# Protein composition of press pulp from wet fractionation of perennial ryegrass (Lolium perenne) (1 to 204 of 409)

Freshly harvested perennial ryegrass shoots were passed through a screw juicer, which splits the biomass into a protein-rich green juice and a fibrous pulp. The pulp is the residue left after pressing and retains cell wall material along with whatever proteins were not released. Most proteins were identified using sequences of the related model grass Brachypodium distachyon, as few ryegrass sequences are catalogued.

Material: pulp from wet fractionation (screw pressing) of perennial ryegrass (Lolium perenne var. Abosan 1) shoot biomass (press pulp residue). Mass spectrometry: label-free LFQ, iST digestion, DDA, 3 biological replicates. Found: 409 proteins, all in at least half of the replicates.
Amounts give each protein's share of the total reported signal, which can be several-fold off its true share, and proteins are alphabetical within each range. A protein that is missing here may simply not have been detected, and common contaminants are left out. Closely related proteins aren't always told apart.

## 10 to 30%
* rbcL (Ribulose bisphosphate carboxylase large chain)

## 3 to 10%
* atpA (ATP synthase subunit alpha, chloroplastic) from Lolium perenne
* atpB (ATP synthase subunit beta, chloroplastic) from Lolium perenne
* I1IIX6 (Ribulose bisphosphate carboxylase small subunit, chloroplastic) from Brachypodium distachyon
* I1IJ14 (Ribulose bisphosphate carboxylase/oxygenase activase, chloroplastic) from Brachypodium distachyon
* LOC100842929 (Chlorophyll a-b binding protein, chloroplastic) from Brachypodium distachyon
* rbcS (Ribulose bisphosphate carboxylase small subunit) from Lolium perenne

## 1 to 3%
* BRADI_1g25430v3 (Oxygen-evolving enhancer protein 3, chloroplastic) from Brachypodium distachyon
* I1GMD6 (Histone H4) from Brachypodium distachyon
* I1HGC1 (Chlorophyll a-b binding protein, chloroplastic) from Brachypodium distachyon
* I1IDL7 (Histone H2B) from Brachypodium distachyon
* I1IYE6 (Chlorophyll a-b binding protein, chloroplastic) from Brachypodium distachyon
* LOC100826210 (Photosystem I reaction center subunit II, chloroplastic) from Brachypodium distachyon
* LOC100827507 (33 kDa subunit of oxygen evolving system of photosystem II) from Brachypodium distachyon
* LOC100834994 (Chlorophyll a-b binding protein, chloroplastic) from Brachypodium distachyon
* LOC100838367 (Chlorophyll a-b binding protein, chloroplastic) from Brachypodium distachyon
* psaA (Photosystem I P700 chlorophyll a apoprotein A1) from Lolium perenne
* psaB (Photosystem I P700 chlorophyll a apoprotein A2) from Lolium perenne
* psbE (Cytochrome b559 subunit alpha) from Lolium perenne
* RcaA2 (Ribulose bisphosphate carboxylase/oxygenase activase, chloroplastic) from Lolium perenne

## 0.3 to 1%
* A0A0Q3GPB2 ((S)-2-hydroxy-acid oxidase)
* A0A0Q3J942 (Carbonic anhydrase)
* A0A0Q3LKL4 (Glyceraldehyde-3-phosphate dehydrogenase)
* atp1 (ATP synthase subunit alpha) from Lolium perenne
* atpE (ATP synthase epsilon chain, chloroplastic) from Lolium perenne
* EF1-alpha (Elongation factor 1-alpha) from Lolium perenne
* I1HI26 (Phosphoglycerate kinase)
* I1HQG7 (ATP synthase subunit beta)
* I1I7C6 (Chlorophyll a-b binding protein, chloroplastic)
* I1IPJ1 (Histone H2A)
* I1IYG7 (Glyceraldehyde-3-phosphate dehydrogenase)
* LOC100822901 (beta-glucosidase)
* LOC100824314 (Ferredoxin--NADP reductase, chloroplastic)
* LOC100824663 (ATP synthase subunit gamma)
* LOC100825584 (Fructose-bisphosphate aldolase)
* LOC100827756 (Uncharacterized protein)
* LOC100827919 (23 kDa subunit of oxygen evolving system of photosystem II)
* LOC100828873 (Sedoheptulose-1,7-bisphosphatase, chloroplastic)
* LOC100830133 (Elongation factor Tu)
* LOC100835853 (Chlorophyll a-b binding protein, chloroplastic)
* LOC100836194 (Fructose-bisphosphate aldolase)
* LOC100836842 (Chlorophyll a-b binding protein, chloroplastic)
* LOC100837200 (transketolase)
* LOC100837816 (PSI subunit V)
* LOC100842398 (thioredoxin-dependent peroxiredoxin)
* LOC100842712 (Glutamine synthetase)
* LOC100844703 (Ferredoxin--NADP reductase, chloroplastic)
* petA (Cytochrome f) from Lolium perenne
* psbA (Photosystem II protein D1) from Lolium perenne
* rs1 (Putative salt-stress root protein) from Lolium perenne

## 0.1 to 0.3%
* A0A0Q3GCU2 (Vacuolar ATP synthase subunit E)
* A0A0Q3IGR2 (L-ascorbate peroxidase)
* A0A2K2DIF1 (Malate dehydrogenase)
* APQ (Putative PIP-type aquaporin) from Lolium perenne
* BRADI_1g59220v3 (alanine transaminase)
* BRADI_1g67020v3 (fructose-bisphosphatase)
* BRADI_3g00330v3 (Glycerate dehydrogenase)
* BRADI_3g14057v3 (Glyceraldehyde-3-phosphate dehydrogenase)
* BRADI_3g20677v3 (Amine oxidase domain-containing protein)
* BRADI_3g42627v3 (Chlorophyll a-b binding protein, chloroplastic)
* GF14a (GF14a protein)
* GPC3 (Cytosolic glyceraldehyde-3-phosphate dehydrogenase) from Lolium perenne
* GST (Glutathione S-transferase) from Lolium perenne
* H6BDH8 (Glycine decarboxylase P subunit) from Lolium perenne
* I1GPP5 (Glycine-rich RNA-binding protein)
* I1GRK9 (glutamate synthase (ferredoxin))
* I1GVU2 (V-type proton ATPase catalytic subunit A)
* I1GXV6 (Vacuolar proton pump subunit B)
* I1H1D0 (RuBisCO large subunit-binding protein subunit beta, chloroplastic)
* I1H434 ((S)-2-hydroxy-acid oxidase)
* I1H7F9 (phosphopyruvate hydratase)
* I1HXP1 (Phosphoglycerate kinase)
* I1I289 (ACT domain-containing protein ACR)
* I1IA29 (Tr-type G domain-containing protein)
* I1IA47 (Clp R domain-containing protein)
* I1ICV8 (Phosphoribulokinase)
* I1IT17 (Ubiquitin-like domain-containing protein)
* LOC100821378 (plastoquinol--plastocyanin reductase)
* LOC100821428 (NAD-dependent epimerase/dehydratase domain-containing protein)
* LOC100821951 (RRM domain-containing protein)
* LOC100823900 (thioredoxin-dependent peroxiredoxin)
* LOC100824270 (Uncharacterized protein)
* LOC100824311 (peptidylprolyl isomerase)
* LOC100824461 (5-methyltetrahydropteroyltriglutamate--homocysteine S-methyltransferase)
* LOC100824957 (Aminomethyltransferase)
* LOC100825296 (Uncharacterized protein)
* LOC100825430 (Enoyl reductase (ER) domain-containing protein)
* LOC100825651 (Adenosylhomocysteinase)
* LOC100826491 (Catalase)
* LOC100827922 (Uncharacterized protein)
* LOC100828063 (Peroxidase)
* LOC100829343 (Triosephosphate isomerase)
* LOC100829807 (inorganic diphosphatase)
* LOC100831056 (Superoxide dismutase)
* LOC100832550 (Malate dehydrogenase)
* LOC100832622 (AAA+ ATPase domain-containing protein)
* LOC100832935 (Fructose-bisphosphate aldolase)
* LOC100838766 (thioredoxin-dependent peroxiredoxin)
* LOC100838967 (L-ascorbate peroxidase)
* LOC100840444 (Plastid lipid-associated protein/fibrillin conserved domain-containing protein)
* LOC100840579 (Photosystem I subunit O)
* LOC100842727 (AAA+ ATPase domain-containing protein)
* LOC100842850 (Triosephosphate isomerase, cytosolic)
* LOC100843106 (Serine hydroxymethyltransferase)
* LOC100844172 (TPM domain-containing protein)
* LOC100844323 (Thioredoxin domain-containing protein)
* LOC100844889 (Glutaredoxin-dependent peroxiredoxin)
* LOC100845191 (Glycine cleavage system P protein)
* LOC100846063 (Plasma membrane ATPase)
* LOC100846247 (beta-glucosidase)
* LOC100846575 (RuBisCO large subunit-binding protein subunit alpha, chloroplastic)
* LOC100846704 (Ribosomal protein L7/L12 C-terminal domain-containing protein)
* LOC100846890 (Actin)
* LOC104581321 (ADP/ATP translocase)
* NDPK (Nucleoside diphosphate kinase) from Lolium perenne
* NDPK4 (Nucleoside diphosphate kinase)
* petB (Cytochrome b6) from Lolium perenne
* PR3-2 (chitinase) from Lolium perenne

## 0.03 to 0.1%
* A0A0Q3FLA7 (Succinate-CoA ligase subunit beta)
* A0A0Q3IB24 (Phosphoglycolate phosphatase)
* A0A0Q3ITY3 (Phosphoribulokinase/uridine kinase domain-containing protein)
* A0A0Q3KWM9 (Small ribosomal subunit protein uS2)
* A0A0Q3LQ58 (Malate dehydrogenase)
* A0A2K2D022 (Chloroplast inner envelope protein)
* A0A2K2DNS2 (Uncharacterized protein)
* BRADI_1g11440v3 (phosphoglucomutase (alpha-D-glucose-1,6-bisphosphate-dependent))
* BRADI_1g77047v3 (PsbP C-terminal domain-containing protein)
* BRADI_3g34077v3 (Mitochondrial carnitine/acylcarnitine carrier-like protein)
* BRADI_3g41800v3 (peptidylprolyl isomerase)
* BRADI_3g54020v3 (Cytosol aminopeptidase domain-containing protein)
* BRADI_5g09500v3 (Large ribosomal subunit protein uL18 C-terminal eukaryotes domain-containing protein)
* GS1a (Glutamine synthetase) from Lolium perenne
* H6BDG4 (Catalase) from Lolium perenne
* H6BDM4 (glycine hydroxymethyltransferase) from Lolium perenne
* H6BDN1 (Putative 4-hydroxy-3-methylbut-2-enyl diphosphate reductase) from Lolium perenne
* I1GWP1 (RNA helicase)
* I1H037 (Sucrose synthase)
* I1H0H7 (H(+)-exporting diphosphatase)
* I1H1Z7 (Large ribosomal subunit protein uL6 alpha-beta domain-containing protein)
* I1H4V9 (40S ribosomal protein S6)
* I1H9M9 (Cell division cycle protein 48)
* I1HF18 (S-adenosylmethionine synthase)
* I1HKJ7 (Superoxide dismutase)
* I1HPZ8 (Isocitrate dehydrogenase)
* I1HTQ8 (fructose-bisphosphatase)
* I1HXL8 (Tubulin beta chain)
* I1HYA9 (Lipoxygenase)
* I1I7E8 (NADP-dependent glyceraldehyde-3-phosphate dehydrogenase)
* I1I8C4 (Histidine kinase/HSP90-like ATPase domain-containing protein)
* I1I9A3 (L-ascorbate peroxidase)
* I1IA06 (Clp R domain-containing protein)
* I1IEU3 (Mitochondrial phosphate transporter)
* I1IP08 (RRM domain-containing protein)
* I1ISL8 (UTP--glucose-1-phosphate uridylyltransferase)
* I1ITW0 (Small ribosomal subunit protein uS7c)
* I1IXJ1 (30S ribosomal protein S11, chloroplastic)
* I1J1B5 (Ribosomal protein L11 C-terminal domain-containing protein)
* I1J1F3 (Plant heme peroxidase family profile domain-containing protein)
* LOC100820968 (Elongation factor G, chloroplastic)
* LOC100821125 (GF14c1 protein)
* LOC100821681 (Translation elongation factor EF1B beta/delta subunit guanine nucleotide exchange domain-containing protein)
* LOC100822310 (S5 DRBM domain-containing protein)
* LOC100823154 (Dihydrolipoyl dehydrogenase)
* LOC100823320 (RRM domain-containing protein)
* LOC100823611 (S1 motif domain-containing protein)
* LOC100823882 (glutathione dehydrogenase (ascorbate))
* LOC100825356 (Clp R domain-containing protein)
* LOC100827203 (Large ribosomal subunit protein uL15/eL18 domain-containing protein)
* LOC100829026 (NAD-dependent epimerase/dehydratase domain-containing protein)
* LOC100829128 (NADP-dependent oxidoreductase domain-containing protein)
* LOC100829722 (30S ribosomal protein S3, chloroplastic)
* LOC100830374 (GrpE protein homolog)
* LOC100830706 (Thioredoxin domain-containing protein)
* LOC100830971 (Beta-galactosidase)
* LOC100831350 (Rhodanese domain-containing protein)
* LOC100831644 (Aminotransferase class I/classII domain-containing protein)
* LOC100831731 (Actin)
* LOC100832297 (Plastid lipid-associated protein/fibrillin conserved domain-containing protein)
* LOC100832450 (Uncharacterized protein)
* LOC100834081 (Ribosome-recycling factor, chloroplastic)
* LOC100835132 (Cytochrome b-c1 complex subunit Rieske, mitochondrial)
* LOC100835896 (Large ribosomal subunit protein uL2 C-terminal domain-containing protein)
* LOC100836154 (geranylgeranyl diphosphate reductase)
* LOC100837457 (Iron-binding zinc finger CDGSH type domain-containing protein)
* LOC100837579 (glutathione transferase)
* LOC100837608 (5-methyltetrahydropteroyltriglutamate--homocysteine S-methyltransferase)
* LOC100838388 (FAD-binding FR-type domain-containing protein)
* LOC100838410 (Small ribosomal subunit protein uS10 domain-containing protein)
* LOC100838918 (Aconitate hydratase)
* LOC100839817 (Cysteine synthase)
* LOC100840120 (Peptidyl-prolyl cis-trans isomerase)
* LOC100841049 (Malate dehydrogenase)
* LOC100841350 (Thylakoid lumenal 17.4 kDa protein, chloroplastic)
* LOC100841864 (Uncharacterized protein)
* LOC100842737 (Ribosomal protein)
* LOC100843413 (Photosystem II stability/assembly factor)
* LOC100843702 (Ribosomal protein L3)
* LOC100844822 (PGR5-like protein 1A, chloroplastic)
* LOC100845106 (glutamate-1-semialdehyde 2,1-aminomutase)
* LOC100846322 (40S ribosomal protein S17)
* LOC100846406 (40S ribosomal protein S4)
* LOC104583534 (60S acidic ribosomal protein P0)
* NDPK3 (Nucleoside diphosphate kinase)
* rpl2-A (Large ribosomal subunit protein uL2cz/uL2cy) from Lolium perenne

Photosynthetic proteins still dominate the pulp, with RuBisCO, chloroplast ATP synthase, light-harvesting chlorophyll a-b binding proteins and photosystem subunits at the top. Histones H2B, H4 and H2A rank relatively high, consistent with chromatin staying in the fibrous residue, and a beta-glucosidase appears among the more abundant proteins.